Title: lmw-gs – LMW-glutenin P3-6, Triticum aestivum

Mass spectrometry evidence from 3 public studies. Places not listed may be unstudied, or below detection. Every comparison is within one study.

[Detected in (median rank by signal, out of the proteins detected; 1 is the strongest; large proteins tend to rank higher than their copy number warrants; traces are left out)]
sub-aleurone; #200 of 710 (1 study)
starchy endosperm; #310 of 830 (1 study)
aleurone; #400 of 810 (1 study)

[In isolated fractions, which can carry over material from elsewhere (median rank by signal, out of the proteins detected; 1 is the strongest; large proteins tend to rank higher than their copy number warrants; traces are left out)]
grain, chloroform-methanol extract; #42 of 140 (1 study)
grain flour, albumin/globulin extract; #110 of 430 (1 study)